**MMG4.12 Eukaryotic aspartyl protease family protein, Arabidopsis thaliana**

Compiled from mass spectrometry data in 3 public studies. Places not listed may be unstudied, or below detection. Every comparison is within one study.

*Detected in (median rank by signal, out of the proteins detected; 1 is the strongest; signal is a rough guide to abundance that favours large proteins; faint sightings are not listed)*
• whole plant — #4500 of 10000 (1 study)
• seed — #5300 of 7800 (1 study)

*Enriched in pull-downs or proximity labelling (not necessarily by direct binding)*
• CASP1-TurboID vs cytosolic TurboID, in streptavidin pull-downs from roots of Arabidopsis thaliana seedlings fed biotin: quantified only in CASP1-TurboID (n=3)
• CASP1-TurboID vs plasma membrane TurboID (SYP122), in streptavidin pull-downs from roots of Arabidopsis thaliana seedlings fed biotin: quantified only in CASP1-TurboID (n=3)